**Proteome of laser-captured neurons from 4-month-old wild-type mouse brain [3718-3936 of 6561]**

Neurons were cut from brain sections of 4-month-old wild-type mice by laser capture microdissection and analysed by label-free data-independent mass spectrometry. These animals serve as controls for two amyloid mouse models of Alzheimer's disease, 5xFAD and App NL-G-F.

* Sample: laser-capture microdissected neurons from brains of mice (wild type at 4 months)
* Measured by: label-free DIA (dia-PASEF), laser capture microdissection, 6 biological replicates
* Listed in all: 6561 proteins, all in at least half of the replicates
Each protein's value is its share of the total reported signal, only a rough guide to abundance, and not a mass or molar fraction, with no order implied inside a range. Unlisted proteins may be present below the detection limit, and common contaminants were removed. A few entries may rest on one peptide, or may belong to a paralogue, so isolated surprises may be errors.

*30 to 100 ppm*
4932414N04Rik (RIKEN cDNA 4932414N04 gene) [Q8CEQ9]; A0A4E9FU10 (Anti-lox-1 15C4 heavy chain); Aamp (Angio-associated migratory protein) [J3QN89]; Ablim3 (Actin-binding LIM protein 3) [Q69ZX8]; Acsl5 (Long-chain-fatty-acid--CoA ligase 5) [Q8JZR0]; Acyp1 (Acylphosphatase-1) [P56376]; Acyp2 (Acylphosphatase-2) [P56375]; Agfg2 (Arf-GAP domain and FG repeat-containing protein 2) [Q80WC7]; Agpat3 (1-acyl-sn-glycerol-3-phosphate acyltransferase gamma) [Q9D517]; Ahnak2 (AHNAK nucleoprotein 2) [A0A7N9VR94]; Amer2 (APC membrane recruitment protein 2) [Q8CCJ4]; Ankrd28 (Serine/threonine-protein phosphatase 6 regulatory ankyrin repeat subunit A) [Q505D1]; Ap1s2 (AP-1 complex subunit sigma-2) [Q9DB50]; Arhgef9 (Rho guanine nucleotide exchange factor 9) [Q3UTH8]; Arl2 (ADP-ribosylation factor-like protein 2) [Q9D0J4]; Arl6 (ADP-ribosylation factor-like protein 6) [O88848]; Armc6 (Armadillo repeat-containing protein 6) [Q8BNU0]; Atg5 (Autophagy protein 5) [Q99J83].
Atxn1 (Ataxin-1) [P54254]; Babam1 (BRISC and BRCA1-A complex member 1) [Q3UI43]; Bms1 (BMS1 homolog, ribosome assembly protein (Yeast)) [Q6PGF5]; Bola1 (BolA-like protein 1) [Q9D8S9]; Btaf1 (TBP-associated factor 170) [A0ZVB6]; C3 (Complement C3) [P01027]; C9orf72 (Guanine nucleotide exchange factor C9orf72 homolog) [Q6DFW0]; Cacna1i (Voltage-dependent T-type calcium channel subunit alpha) [E9Q7P2]; Calcoco1 (Calcium-binding and coiled-coil domain-containing protein 1) [Q8CGU1]; Cd9 (CD9 antigen) [P40240]; Cdk16 (Cyclin-dependent kinase 16) [Q04735]; Celf3 (CUGBP Elav-like family member 3) [Q8CIN6]; Cers1 (Ceramide synthase 1) [P27545]; Cfap36 (Cilia- and flagella-associated protein 36) [Q8C6E0]; Chl1 (Neural cell adhesion molecule L1-like protein) [P70232]; Chmp2a (Charged multivesicular body protein 2a) [Q9DB34]; Cit (Citron Rho-interacting kinase) [P49025]; Clock (Circadian locomoter output cycles protein kaput) [O08785].
Cmip (C-Maf-inducing protein) [Q9D486]; Cnnm1 (Metal transporter) [A0A286YDL2]; Cnot9 (CCR4-NOT transcription complex subunit 9) [Q9JKY0]; Cog1 (Conserved oligomeric Golgi complex subunit 1) [Q9Z160]; Cog8 (Conserved oligomeric Golgi complex subunit 8) [Q9JJA2]; Dcaf5 (DDB1- and CUL4-associated factor 5) [Q80T85]; Dcaf6 (DDB1- and CUL4-associated factor 6) [Q9DC22]; Dctn5 (Dynactin subunit 5) [Q9QZB9]; Dcun1d5 (DCN1-like protein 5) [Q9CXV9]; Dgkq (Diacylglycerol kinase theta) [Q6P5E8]; Dglucy (D-glutamate cyclase, mitochondrial) [Q8BH86]; Dhdh (Trans-1,2-dihydrobenzene-1,2-diol dehydrogenase) [Q9DBB8]; Dmd (Dystrophin) [P11531]; Dyrk1a (Dual specificity tyrosine-phosphorylation-regulated kinase 1A) [Q61214]; Eif3m (Eukaryotic translation initiation factor 3 subunit M) [Q99JX4]; Elmo1 (Engulfment and cell motility protein 1) [Q8BPU7]; Elp1 (Elongator complex protein 1) [Q7TT37]; Ercc3 (General transcription and DNA repair factor IIH helicase/translocase subunit XPB) [P49135].
Ethe1 (Persulfide dioxygenase ETHE1, mitochondrial) [Q9DCM0]; Exd2 (Exonuclease 3'-5' domain-containing protein 2) [Q8VEG4]; Exoc4 (Exocyst complex component 4) [O35382]; F8a1 (40-kDa huntingtin-associated protein) [Q00558]; Fbxl20 (F-box/LRR-repeat protein 20) [Q9CZV8]; Fkbp3 (Peptidyl-prolyl cis-trans isomerase FKBP3) [Q62446]; Fkbp5 (Peptidyl-prolyl cis-trans isomerase FKBP5) [Q64378]; Flrt1 (Leucine-rich repeat transmembrane protein FLRT1) [Q6RKD8]; Fmnl1 (Formin-like protein 1) [Q9JL26]; Fnbp1l (Formin-binding protein 1-like) [Q8K012]; Foxk2 (Forkhead box protein K2) [Q3UCQ1]; Frmd4a (FERM domain-containing protein 4A) [Q8BIE6]; Fut8 (Alpha-(1,6)-fucosyltransferase) [Q9WTS2]; Fut9 (4-galactosyl-N-acetylglucosaminide 3-alpha-L-fucosyltransferase 9) [O88819]; Galm (Galactose mutarotase) [Q8K157]; Galnt16 (Polypeptide N-acetylgalactosaminyltransferase 16) [Q9JJ61]; Gcc2 (GRIP and coiled-coil domain-containing protein 2) [Q8CHG3]; Get1 (Guided entry of tail-anchored proteins factor 1) [Q8K0D7].
Gldc (Glycine dehydrogenase (decarboxylating), mitochondrial) [Q91W43]; Gmpr2 (GMP reductase 2) [Q99L27]; Golga1 (Golgin subfamily A member 1) [Q9CW79]; Gpc6 (Glypican-6) [Q9R087]; Gramd1b (Protein Aster-B) [Q80TI0]; Habp4 (Intracellular hyaluronan-binding protein 4) [Q9JKS5]; Hm13 (Signal peptide peptidase) [Q9D8V0]; Hsd11b1 (11-beta-hydroxysteroid dehydrogenase 1) [P50172]; Htatsf1 (17S U2 SnRNP complex component HTATSF1) [Q8BGC0]; Hykk (Hydroxylysine kinase) [Q5U5V2]; Idh2 (Isocitrate dehydrogenase [NADP], mitochondrial) [P54071]; Igf2r (Cation-independent mannose-6-phosphate receptor) [Q07113]; Impdh2 (Inosine-5'-monophosphate dehydrogenase 2) [P24547]; Ints10 (Integrator complex subunit 10) [Q8K2A7]; Iqcb1 (IQ calmodulin-binding motif-containing protein 1) [Q8BP00]; Itm2b (Integral membrane protein 2B) [O89051]; Itsn2 (Intersectin-2) [Q9Z0R6]; Jak1 (Tyrosine-protein kinase JAK1) [P52332].
Kcnab1 (Voltage-gated potassium channel subunit beta-1) [P63143]; Kcnc3 (Voltage-gated potassium channel KCNC3) [Q63959]; Kcnt2 (Potassium channel subfamily T member 2) [D3Z649]; Kdsr (3-ketodihydrosphingosine reductase) [Q6GV12]; Khdrbs2 (KH domain-containing, RNA-binding, signal transduction-associated protein 2) [Q9WU01]; Klhl11 (Kelch-like protein 11) [Q8CE33]; Kpna6 (Importin subunit alpha-7) [O35345]; Larp6 (La-related protein 6) [Q8BN59]; Larp7 (La-related protein 7) [Q05CL8]; Lmcd1 (LIM and cysteine-rich domains protein 1) [Q8VEE1]; Lmf1 (Lipase maturation factor 1) [Q3U3R4]; Lrrc4c (Leucine-rich repeat-containing protein 4C) [Q8C031]; Lrrtm4 (Leucine-rich repeat transmembrane neuronal protein 4) [Q80XG9]; Luzp1 (Leucine zipper protein 1) [Q8R4U7]; Mad1l1 (Mitotic spindle assembly checkpoint protein MAD1) [Q9WTX8]; Map9 (Microtubule-associated protein 9) [Q3TRR0]; Mapk9 (Mitogen-activated protein kinase 9) [Q9WTU6]; Mbd3 (Methyl-CpG-binding domain protein 3) [Q9Z2D8].
Mcam (Cell surface glycoprotein MUC18) [Q8R2Y2]; Mccc2 (Methylcrotonoyl-CoA carboxylase beta chain, mitochondrial) [Q3ULD5]; Mcf2l (Mcf.2 transforming sequence-like) [E9PXE2]; Mdn1 (Midasin) [A2ANY6]; Mdp1 (Magnesium-dependent phosphatase 1) [Q9D967]; Mea1 (Male-enhanced antigen 1) [Q64327]; Mef2d (Myocyte-specific enhancer factor 2D) [Q63943]; Mia3 (Transport and Golgi organization protein 1 homolog) [Q8BI84]; Mib2 (E3 ubiquitin-protein ligase MIB2) [Q8R516]; Mical1 ([F-actin]-monooxygenase MICAL1) [Q8VDP3]; Mrpl10 (Large ribosomal subunit protein uL10m) [Q3TBW2]; Mrpl24 (Large ribosomal subunit protein uL24m) [Q9CQ06]; Mrpl40 (Large ribosomal subunit protein mL40) [Q9Z2Q5]; Mtm1 (Myotubularin) [Q9Z2C5]; Mtrex (Exosome RNA helicase MTR4) [Q9CZU3]; Mvk (Mevalonate kinase) [Q9R008]; Mydgf (Myeloid-derived growth factor) [Q9CPT4]; Myh14 (Myosin-14) [Q6URW6].
Ncstn (Nicastrin) [P57716]; Ndufaf5 (Arginine-hydroxylase NDUFAF5, mitochondrial) [A2APY7]; Nfia (Nuclear factor 1 A-type) [Q02780]; Nkiras1 (NF-kappa-B inhibitor-interacting Ras-like protein 1) [Q8CEC5]; Nop2 (NOP2 nucleolar protein) [E9QN31]; Nsg2 (Neuronal vesicle trafficking-associated protein 2) [P47759]; Nucb1 (Nucleobindin-1) [Q02819]; Nudt19 (Acyl-coenzyme A diphosphatase NUDT19) [P11930]; Nxf1 (Nuclear RNA export factor 1) [Q99JX7]; Oxsm (3-oxoacyl-[acyl-carrier-protein] synthase, mitochondrial) [Q9D404]; Pak2 (Serine/threonine-protein kinase PAK 2) [Q8CIN4]; Paox (Peroxisomal N(1)-acetyl-spermine/spermidine oxidase) [Q8C0L6]; Pcdh10 (Protocadherin 10) [E9PX28]; Pdp1 ([Pyruvate dehydrogenase [acetyl-transferring]]-phosphatase 1, mitochondrial) [Q3UV70]; Pfdn2 (Prefoldin subunit 2) [O70591]; Phka1 (Phosphorylase b kinase regulatory subunit alpha, skeletal muscle isoform) [P18826]; Plcg1 (1-phosphatidylinositol 4,5-bisphosphate phosphodiesterase gamma-1) [Q62077]; Plekha6 (Pleckstrin homology domain-containing family A member 6) [Q7TQG1].
Pllp (Plasmolipin) [Q9DCU2]; Plppr4 (Phospholipid phosphatase-related protein type 4) [Q7TME0]; Plxnb2 (Plexin-B2) [B2RXS4]; Polr2l (DNA-directed RNA polymerases I, II, and III subunit RPABC5) [P62876]; Ppfia4 (Protein tyrosine phosphatase, receptor type, f polypeptide (PTPRF),-interacting protein (liprin), alpha 4) [A0A087WPM2]; Ppp2r2c (Serine/threonine-protein phosphatase 2A 55 kDa regulatory subunit B gamma isoform) [Q8BG02]; Ptpn23 (Tyrosine-protein phosphatase non-receptor type 23) [Q6PB44]; Q9CYI0 (Protein Njmu-R1); QNG1 (Queuosine 5'-phosphate N-glycosylase/hydrolase) [G3X8U3]; Rab11fip5 (RAB11 family interacting protein 5 (class I)) [A0A0N4SW73]; Ralgapa1 (Ral GTPase activating protein, alpha subunit 1) [A0A2I3BRX9]; Rbbp5 (Retinoblastoma-binding protein 5) [Q8BX09]; Rbm27 (RNA-binding protein 27) [Q5SFM8]; Rbmx (RNA-binding motif protein, X chromosome) [Q9WV02]; Rimoc1 (RAB7A-interacting MON1-CCZ1 complex subunit 1) [Q8BR90]; Rmnd5a (E3 ubiquitin-protein ligase RMND5A) [Q80YQ8]; Rnf214 (RING finger protein 214) [Q8BFU3]; Rnf40 (E3 ubiquitin-protein ligase BRE1B) [Q3U319].
Rp2 (Protein XRP2) [Q9EPK2]; Rps27a (Ubiquitin-ribosomal protein eS31 fusion protein) [P62983]; Samd8 (Sphingomyelin synthase-related protein 1) [Q9DA37]; Scaf4 (SR-related and CTD-associated factor 4) [Q7TSH6]; Scn8a (Sodium channel protein type 8 subunit alpha) [Q9WTU3]; Sec11c (Signal peptidase complex catalytic subunit SEC11) [D3Z5H3]; Sec23b (Protein transport protein Sec23B) [Q9D662]; Serinc5 (Serine incorporator 5) [Q8BHJ6]; Set (Protein SET) [Q9EQU5]; Shoc2 (Leucine-rich repeat protein SHOC-2) [O88520]; Slc13a5 (Na(+)/citrate cotransporter) [Q67BT3]; Slc25a25 (Mitochondrial adenyl nucleotide antiporter SLC25A25) [A2ASZ8]; Slc25a40 (Mitochondrial glutathione transporter SLC25A40) [Q8BGP6]; Slc39a7 (Zinc transporter SLC39A7) [Q31125]; Slc44a2 (Choline transporter-like protein 2) [Q8BY89]; Slc7a3 (Cationic amino acid transporter 3) [P70423]; Snapin (SNARE-associated protein Snapin) [Q9Z266]; Snrpb2 (U2 small nuclear ribonucleoprotein B'') [Q9CQI7].
Snrpd2 (Small nuclear ribonucleoprotein Sm D2) [P62317]; Snx30 (Sorting nexin-30) [Q8CE50]; Son (Protein SON) [Q9QX47]; Sos1 (Son of sevenless homolog 1) [Q62245]; Spg7 (Mitochondrial inner membrane m-AAA protease component paraplegin) [Q3ULF4]; Sphk2 (Sphingosine kinase 2) [Q9JIA7]; Sqor (Sulfide:quinone oxidoreductase, mitochondrial) [Q9R112]; Sqstm1 (Sequestosome-1) [Q64337]; Srsf11 (Serine and arginine-rich splicing factor 11) [E9Q6E5]; St8sia3 (Alpha-N-acetylneuraminate alpha-2,8-sialyltransferase ST8SIA3) [Q64689]; Strap (Serine-threonine kinase receptor-associated protein) [Q9Z1Z2]; Surf1 (Surfeit locus protein 1) [P09925]; Surf6 (Surfeit locus protein 6) [P70279]; Taok2 (Serine/threonine-protein kinase TAO2) [Q6ZQ29]; Tars2 (Threonine--tRNA ligase, mitochondrial) [Q3UQ84]; Tax1bp1 (Tax1-binding protein 1 homolog) [Q3UKC1]; Tdrkh (Tudor and KH domain-containing protein) [Q80VL1]; Tfcp2 (Alpha-globin transcription factor CP2) [Q9ERA0].
Thsd7a (Thrombospondin type-1 domain-containing protein 7A) [Q69ZU6]; Thumpd1 (THUMP domain-containing protein 1) [Q99J36]; Tia1 (Cytotoxic granule-associated RNA binding protein 1) [Q8CII5]; Tmem121b (Transmembrane protein 121B) [Q99MX7]; Tmem161b (Transmembrane protein 161B) [Q8C2L6]; Tmem214 (Transmembrane protein 214) [Q8BM55]; Tppp2 (Tubulin polymerization-promoting protein family member 2) [Q0P5Y3]; Tsen34 (tRNA-splicing endonuclease subunit Sen34) [Q8BMZ5]; Ttc22 (Tetratricopeptide repeat protein 22) [Q8C159]; Tubgcp2 (Gamma-tubulin complex component 2) [Q921G8]; Tubgcp4 (Gamma-tubulin complex component 4) [Q9D4F8]; Ube2h (Ubiquitin-conjugating enzyme E2 H) [P62257]; Ublcp1 (Ubiquitin-like domain-containing CTD phosphatase 1) [Q8BGR9]; Ufsp2 (Ufm1-specific protease 2) [Q99K23]; Utp18 (U3 small nucleolar RNA-associated protein 18 homolog) [Q5SSI6]; Vat1l (Synaptic vesicle membrane protein VAT-1 homolog-like) [Q80TB8]; Vps29 (Vacuolar protein sorting-associated protein 29) [Q9QZ88]; Wdr11 (WD repeat-containing protein 11) [Q8K1X1].
Yars2 (Tyrosine--tRNA ligase, mitochondrial) [Q8BYL4]; Zc2hc1a (Zinc finger C2HC domain-containing protein 1A) [Q8BJH1]; Znf687 (Zinc finger protein 687) [Q9D2D7].